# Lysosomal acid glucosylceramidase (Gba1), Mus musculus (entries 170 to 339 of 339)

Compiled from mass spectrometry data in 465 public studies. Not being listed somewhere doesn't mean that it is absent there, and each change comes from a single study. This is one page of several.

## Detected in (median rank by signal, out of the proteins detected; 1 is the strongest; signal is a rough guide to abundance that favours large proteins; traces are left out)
• Pfa1 cells — rank 2500 of 4100 (1 study)
• bone marrow monocytes — rank 2500 of 4100 (1 study)
• soleus muscle — rank 2800 of 4900 (4 studies, 2400 to 3200)
• granulosa cells — rank 2200 of 3200 (1 study)
• left atrium — rank 2900 of 5300 (2 studies, 2300 to 3500)
• retinal progenitor cells — rank 2700 of 4700 (1 study)
• Ba/F3 cells — rank 2900 of 5300 (2 studies, 2700 to 3100)
• morula — rank 2600 of 4300 (2 studies, 1900 to 3300)
• intestinal organoids — rank 2900 of 5300 (2 studies, 2700 to 3200)
• ovary — rank 3400 of 6900 (2 studies, 3000 to 3700)
• neural retina — rank 3200 of 6200 (2 studies, 3100 to 3300)
• right atrium — rank 3000 of 5500 (2 studies, 2500 to 3600)
• gastrocnemius muscle — rank 2600 of 4100 (3 studies, 2200 to 2900)
• cultured hippocampal neurons — rank 2700 of 4400 (1 study)
• CD8+ T cells — rank 3400 of 6900 (10 studies, middle half 3000 to 4100)
• γδT17 cells — rank 3200 of 6100 (1 study)
• CLU177 cells — rank 2700 of 4100 (1 study)
• embryonic stem cells — rank 3400 of 6800 (9 studies, middle half 2800 to 3700)
• bone marrow neutrophils — rank 2500 of 3700 (2 studies, 2400 to 2700)
• calvaria — rank 2800 of 4600 (1 study)
• kidney — rank 3400 of 6700 (11 studies, middle half 3200 to 3700)
• cecum — rank 2700 of 4200 (1 study)
• hypothalamus — rank 3500 of 6700 (4 studies, 1800 to 4500)
• cerebral cortex — rank 3600 of 7000 (5 studies, 3000 to 5100)
• posterior presomitic mesoderm — rank 3800 of 7800 (1 study)
• anterior presomitic mesoderm — rank 3800 of 7800 (1 study)
• heart — rank 3100 of 5200 (10 studies, middle half 2800 to 3500)
• Paneth cells (Mus musculus with Salmonella enterica) — rank 2900 of 4600 (1 study)
• thalamus — rank 4100 of 8800 (1 study)
• small cell lung cancer cells — rank 3300 of 5700 (1 study)
• retina — rank 3600 of 6700 (4 studies, 2600 to 3800)
• left ventricle — rank 3100 of 5100 (2 studies, 2900 to 3300)
• Paneth cells — rank 3000 of 4600 (1 study)
• somites — rank 3900 of 7800 (1 study)
• skeletal muscle — rank 3000 of 4600 (5 studies, 2200 to 3200)
• muscle stem cells — rank 3700 of 6900 (1 study)
• cortical GFP-negative cells — rank 3000 of 4700 (1 study)
• CD4+ T cells — rank 3800 of 7100 (6 studies, 2700 to 4900)
• MH22a cells — rank 3600 of 6300 (1 study)
• hippocampus — rank 3800 of 6800 (9 studies, middle half 2700 to 4200)
• cerebellum — rank 3600 of 6300 (2 studies, 3500 to 3800)
• brain — rank 3800 of 6600 (21 studies, middle half 3000 to 4200)
• peritoneal exudate cells — rank 3200 of 4700 (1 study)
• gastruloids — rank 3500 of 5500 (1 study)
• LLC cells — rank 3500 of 5500 (1 study)
• blood progenitor cells — rank 4400 of 8300 (1 study)
• blood myeloid cells — rank 3800 of 6000 (1 study)
• diaphragm — rank 3900 of 6100 (1 study)
• prefrontal cortex — rank 4000 of 6200 (3 studies, 2900 to 4200)
• head — rank 4000 of 5800 (1 study)
• pluripotent stem cells — rank 4600 of 7000 (1 study)
• spermatogonia — rank 4800 of 7300 (1 study)
• striatum — rank 5400 of 8300 (2 studies, 5300 to 5400)

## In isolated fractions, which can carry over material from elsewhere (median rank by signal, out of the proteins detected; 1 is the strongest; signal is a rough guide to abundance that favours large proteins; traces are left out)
• bone marrow-derived macrophages, phagosomes — rank 290 of 2100 (1 study)
• GT1-7 cells, light organelle pellet — rank 480 of 3500 (1 study)
• hepatic stellate cells, membranes — rank 540 of 3900 (1 study)
• RAW264.7 cells, phagosomes — rank 460 of 2800 (1 study)
• fibroblasts, culture medium — rank 440 of 1900 (2 studies, 290 to 600)
• dental epithelium, nucleus — rank 460 of 2000 (1 study)
• small intestinal epithelial cells, membranes — rank 880 of 6400 (1 study)
• bone marrow, membranes — rank 1100 of 8500 (1 study)
• primary myoblasts, cytoplasm — rank 780 of 3800 (1 study)
• hepatic stellate cells, cytosol — rank 780 of 3100 (1 study)
• liver, mitochondria — rank 730 of 2700 (1 study)
• C2C12 cells, cytoplasm — rank 1200 of 6900 (1 study)
• bone marrow, cytoplasm — rank 1300 of 8000 (1 study)
• embryonic fibroblasts, membranes — rank 860 of 3700 (1 study)
• MH-S cells, extracellular vesicles — rank 950 of 4300 (1 study)
• 9091 pancreatic cancer cells, culture medium — rank 800 of 2700 (1 study)
• E0771 LM2 cells, plasma membrane — rank 960 of 3300 (1 study)
• cortical neuron soma, soma — rank 1500 of 5800 (1 study)
• liver, cytoplasm — rank 1700 of 6600 (1 study)
• gonadal white adipocytes, culture medium — rank 1900 of 6900 (1 study)
• brain microvessels, microvascular fragments — rank 2300 of 9100 (1 study)

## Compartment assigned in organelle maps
• lysosome — E14TG2a cells
• plasma membrane (UniProt gives lysosome) — liver

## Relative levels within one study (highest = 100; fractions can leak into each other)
• liver 100, brain 30, kidney 26
• lung 100, spleen 26, thymus 21
• blastocyst 100, 4-cell embryo 96, 8-cell embryo 41, morula 27
• cultured microglia 100, BV-2 cells 77, microglia 36
• liver 100, brain 27, kidney 26
• subcutaneous white adipose tissue 100, stomach 97, large intestine 90, gonadal adipose tissue 84, down to kidney 28
• fractions of 4T1 cells: motile vesicles 100, 2800 g pellet 41, blebbisomes 40, large extracellular vesicles 13, down to small extracellular vesicles 7

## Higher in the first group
• low-quality vs standard-quality feeder layer, medium at 6 h [conditioned medium of lethally irradiated mouse 3T3-J2 fibroblast feeder cells]: 3.6× (n=3)
• low-quality vs standard-quality feeder layer, medium at 16 h [conditioned medium of lethally irradiated mouse 3T3-J2 fibroblast feeder cells]: 2.5× (n=3)
• Lactobacillus reuteri lysate vs untreated, day 8 of differentiation [3T3-L1 adipocytes differentiated in culture]: 1.6× (n=4)
• trametinib plus nintedanib (3 days) vs untreated [secreted proteins in concentrated culture supernatant of mouse 9091 pancreatic cancer cells]: 1.6× (n=3)
• trametinib plus nintedanib (7 days) vs untreated [secreted proteins in concentrated culture supernatant of mouse 9091 pancreatic cancer cells]: 2× (n=3)
• LPS and IL-4 (24 h) vs naive [CD19+ B cells sorted from lymph nodes of adult C57BL/6 mice]: 1.6× (n=3)
• anti-IgM (40 h) vs naive [B cells purified from lymph nodes of adult C57BL/6 mice]: 2.2× (n=3)
• anti-IgM + anti-CD40 (40 h) vs naive [B cells purified from lymph nodes of adult C57BL/6 mice]: 1.6× (n=3)
• anti-IgM + anti-CD40 + IL-4 (40 h) vs naive [B cells purified from lymph nodes of adult C57BL/6 mice]: 1.5× (n=3)
• blastocyst vs full-grown oocyte [blastocysts from C57BL/6J female x PWK/PhJ male mice, cultured in vitro from 8-cell embryos vs full-grown oocytes of C57BL/6J female mice]: quantified only in Blastocyst (n=2)
• Compound 27 Elovl1 inhibitor (5 days) vs vehicle [cytoplasmic fraction of bone marrow cells from INR leukemic mice co-cultured with bone marrow endothelial cells]: 2.3× (n=3)
• Compound 27 Elovl1 inhibitor (7 days) vs vehicle [membrane fraction of bone marrow cells from INR leukemic mice co-cultured with bone marrow endothelial cells]: 1.9× (n=3)
• germ-free vs conventional microbiota [cecum of adult female C57BL/6J mice]: 2.3× (n=7)
• wild-type C. rodentium-attached cells (6 dpi) vs uninfected [EpCAM+ colonic epithelial cells sorted from distal colon of C57BL/6 mice]: 1.4× (n=3)
• CRM12 C. rodentium-attached cells (6 dpi) vs uninfected [EpCAM+ colonic epithelial cells sorted from distal colon of C57BL/6 mice]: 1.6× (n=3)
• LB100 vs control shRNA without drug, both after 3 h telomere uncapping at 37 °C [TRF2ts Trf2-/-;p53-/- mouse embryonic fibroblasts]: 2.5× (n=3)
• 8 weeks high-fat diet vs 8 weeks regular chow [epididymal visceral white adipose tissue of mice]: 3.3× (n=5)
• 4 weeks high-fat diet then 4 weeks chow vs 8 weeks regular chow [epididymal visceral white adipose tissue of mice]: 2.5× (n=5)
• Ctu1 knockout vs control, both with 50 nM rapamycin [mouse EPP2 pancreatic cancer cells with doxycycline-induced Cas9]: 1.6× (n=5)
• Elp3 knockout vs control, both with 50 nM rapamycin [mouse EPP2 pancreatic cancer cells with doxycycline-induced Cas9]: 2× (n=5)
• 50 nM rapamycin (40 h) vs DMSO in Ctu1 knockout cells [mouse EPP2 pancreatic cancer cells with doxycycline-induced Cas9]: 1.7× (n=5)
• 50 nM rapamycin (40 h) vs DMSO in Elp3 knockout cells [mouse EPP2 pancreatic cancer cells with doxycycline-induced Cas9]: 1.6× (n=5)
• day 4 neutrophils vs day 0 progenitors, control cells [neutrophils differentiated from mouse Hoxb8 cells for 4 days vs mouse Hoxb8 cell-derived progenitors, before differentiation]: 2× (n=3)
• p62 T352A knock-in vs p62 wild type, both with hepatocyte Atg7 knockout [cytoplasmic fraction of livers from 3-month-old C57BL/6 mice]: 1.7×
• treadmill exercise training vs sedentary, both on a high-fat diet [liver of mice]: 1.5× (n=8)
• 450 mOsm/l medium vs 350 mOsm/l control, both at 37 °C [quiescent primary lung fibroblasts from mice, grown to confluence in culture]: 1.4× (n=2)
• IgE and IL-4 vs untreated [cultured primary mouse mast cells]: 1.7× (n=4)
• IgE and IL-33 vs untreated [cultured primary mouse mast cells]: 1.7× (n=4)
• IL-4 and IL-33 vs untreated [cultured primary mouse mast cells]: 2.2× (n=4)
• IgE, IL-4 and IL-33 vs untreated [cultured primary mouse mast cells]: 3.2× (n=4)
• day 21 vs day 7 of osteogenic differentiation [matrix vesicles isolated from extracellular matrix of MC3T3-E1 mouse osteoblast cultures]: 1.6× (n=3)
• osmotic stress (sucrose 450 mosm/L, 24 h) vs control medium, both mock transfected [mouse embryonic fibroblast (MEF) cells]: 2.3× (n=5)
• osmotic stress (sucrose 450 mosm/L, 24 h) vs control medium, both Bpgm knockdown [mouse embryonic fibroblast (MEF) cells]: 2.2× (n=5)
• 4F mini-oocytes (day 21) vs in vivo fully grown oocytes [oocyte-like cells (mini-oocytes) induced in culture from mouse embryonic stem cells vs fully grown oocytes collected from ovaries of mice]: 2.5× (n=3)
• 8F mini-oocytes (day 21) vs in vivo fully grown oocytes [oocyte-like cells (mini-oocytes) induced in culture from mouse embryonic stem cells vs fully grown oocytes collected from ovaries of mice]: 3.5× (n=3)
• 24 h 2D culture of primary hepatocytes vs whole liver [primary hepatocytes isolated from liver of adult male C57BL/6NTac mice and 2D-cultured vs liver of adult male C57BL/6NTac mice]: 4.2× (n=8)
• chronic hypoxia vs standard chow diet (normoxia) [right ventricle of adult mice]: 1.6× (n=4)
• imiquimod with vehicle gel vs vehicle gel only [back skin of adult mice]: 2.1× (n=6)
• zygotene vs leptotene spermatocytes [sorted male germ cells from mouse testis]: 1.6× (n=3)
• female vs male, in aged mice [tear fluid of C57BL/6 mice]: 1.9× (n=9)
• NHWD870 (4 mg/kg, 3 weeks) vs untreated [testis of six-week-old male C57 mice]: 1.6× (n=3)

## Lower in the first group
• TLR9 ligand added vs none, in wild-type B cells stimulated with anti-IgM and anti-CD40 [splenic CD23+ B cells from mice, purified and stimulated in vitro]: 1.4× (n=4)
• TLR9 ligand added vs none, in Rock1 knockout B cells stimulated with anti-IgM and anti-CD40 [splenic CD23+ B cells from mice, purified and stimulated in vitro]: 1.4× (n=4)
• 4 weeks vs 1 week of age [brain of C57BL/6J mice]: 2× (n=9)
• day 3 vs day 0 of reprogramming, wild-type [mouse embryonic fibroblasts and early iPSC colonies during reprogramming with Yamanaka factors]: 2.1× (n=3)
• 24 h of epiblast-like cell induction vs untreated [mouse embryonic stem cells (E14TG2a) differentiated towards epiblast-like cells]: 1.8× (n=4)
• 48 h of epiblast-like cell induction vs untreated [mouse embryonic stem cells (E14TG2a) differentiated towards epiblast-like cells]: 2.1× (n=4)
• serum/LIF steady state vs 2iL ground state [mouse E14Tg2a embryonic stem cells]: 1.6× (n=3)
• LPS (6 h) vs untreated [immortalized mouse macrophages (wild type)]: 1.6× (n=3)
• LPS (24 h) vs untreated [immortalized mouse macrophages (wild type)]: 1.7× (n=3)
• LPS (24 h) vs untreated, in MARCKS knockout cells [immortalized mouse macrophages with CRISPR MARCKS knockout]: 1.6× (n=3)
• high-fat diet-induced obesity vs chow-fed control [inguinal white adipose tissue of adult male C57BL/6J mice]: 1.5× (n=5)
• Foxn1 overexpression in keratinocytes vs GFP control, both in hypoxia [conditioned medium of cultured mouse keratinocytes co-cultured with dermal fibroblasts]: 2.3×
• 4 weeks vs 1 week of age [kidney of C57BL/6J mice]: 2.5× (n=10)
• hepatocyte-specific HyD-LIR-Venus expression (Alb-Cre) vs HyD-LIR flox/flox control without Cre [livers of 5-week-old HyD-LIR flox/flox mice]: 1.6×
• CGI-58 ASO vs control ASO, both on CDAHFD [liver of mice fed a choline-deficient, L-amino acid-defined, high-fat diet]: 1.6× (n=6)
• high-fat diet vs chow diet, both vehicle-treated [liver tissue of adult male C57BL/6N mice on a high-fat diet vs liver tissue of adult male C57BL/6N mice on a chow diet]: 1.7× (n=3)
• high-fat diet vs chow diet, both vehicle-treated [ultrapure mitochondria isolated from liver of adult male C57BL/6N mice on a high-fat diet vs ultrapure mitochondria isolated from liver of adult male C57BL/6N mice on a chow diet]: 1.8× (n=3)
• hepatocyte Tsc1 knockout vs wild type [livers of adult female mice after 24 h fasting]: 1.3× (n=4)
• advanced NASH (fibrotic) vs normal [liver of mice]: 3.2× (n=8)
• hepatocyte-specific Atg7 knockout vs control [cytoplasmic fraction of livers from 3-month-old C57BL/6 mice]: 2.2×
• hepatocyte Atg7 knockout with p62 S351A vs control [cytoplasmic fraction of livers from 3-month-old C57BL/6 mice]: 1.7×
• high-fat diet vs normal chow diet [liver of mice]: 2.8× (n=8)
• BB94 vs DMSO [conditioned medium of cultured pancreatic cancer cells derived from KPCP mouse tumors]: 1.8× (n=3)

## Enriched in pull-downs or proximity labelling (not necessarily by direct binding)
• TurboID-expressing cells vs untransduced cells, both with biotin and PBS [streptavidin pull-downs of biotinylated proteins from BV-2 mouse microglia expressing TurboID alone vs streptavidin pull-downs of biotinylated proteins from untransduced BV-2 mouse microglia]: quantified only in TurboID PBS (n=3)
• LysoTag lysosome IP vs mock IP, wild-type VPS35 [anti-HA pull-downs from immortalized mouse embryonic fibroblasts]: 39× (n=6)
• LysoTag lysosome IP vs mock IP, VPS35 D620N [anti-HA pull-downs from immortalized mouse embryonic fibroblasts]: 50× (n=6)
• LysoTag lysosome IP vs mock IP [anti-HA pull-downs from homozygous VPS35 D620N knock-in mouse embryonic fibroblasts]: 20× (n=6)
• TurboID pull-down vs general negative control [TurboID streptavidin pull-downs from mouse embryonic fibroblast cells]: 3.6× (n=5)
• TMEM192-3xHA Lyso-IP vs TMEM192-2xFlag control IP [lysosomal immunoprecipitates from doxycycline-inducible Cas9 mouse embryonic fibroblasts expressing TMEM192 tags]: 3× (n=4)
• HRP-coated E. coli phagosome labeling vs unlabeled E. coli control [phagosome lumen proximity-labeling pull-downs from immortalized mouse bone marrow-derived macrophages]: quantified only in HRP E. coli (n=3)
• LysoTag (L+) lysosome IP vs control (L-) IP [lysosome immunoprecipitates from liver of adult mice]: 110× (n=3)
• TMEM192-3xHA anti-HA LysoIP vs untagged background, cells without human APOE [anti-HA lysosome immunoprecipitates from mouse Neuro-2a neuroblastoma cells]: 52× (n=3)
• TMEM192-3xHA anti-HA LysoIP vs untagged background, cells expressing human APOE3 [anti-HA lysosome immunoprecipitates from mouse Neuro-2a neuroblastoma cells]: 66× (n=3)
• TMEM192-3xHA anti-HA LysoIP vs untagged background, cells expressing human APOE4 [anti-HA lysosome immunoprecipitates from mouse Neuro-2a neuroblastoma cells]: 64× (n=3)
• Anxa1-Cre APEX2 pull-down vs Cre-negative control, Lrrk2 G2019S vehicle [streptavidin pull-downs of APEX2-biotinylated proteins from the striatum of adult mice with Anxa1-Cre-targeted dopamine axons]: quantified only in G2019S vehicle (n=3)

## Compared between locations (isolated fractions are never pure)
• MoVes vs small EVs [extracellular vesicles from mouse 4T1 breast cancer cells]: 16× higher (n=3)
• MoVes vs large EVs [extracellular vesicles from mouse 4T1 breast cancer cells]: 6.2× higher (n=3)
• brain capillary fraction vs whole brain lysate [Mus musculus]: 1.7× higher (n=4)
• isolated brain endothelial cells vs full brain tissue [Mus musculus]: 3.1× higher (n=4)
• left atrium vs left ventricle [heart tissue of mice]: 2.3× higher (n=3)
• liver vs brain [Mus musculus]: 3.3× higher (n=2)
• liver vs brain [Mus musculus]: 3.6× higher (n=2)
• lung vs kidney [Mus musculus]: quantified only in lung (n=3)
• nucleus vs cytosol [mouse neural stem cells]: 1.7× higher (n=4)
• exosomes vs parental cell lysate [Mus musculus T-cell blasts]: 3× higher (n=3)
• TIS vs parental cell lysate [Mus musculus T-cell blasts]: 5.9× higher (n=3)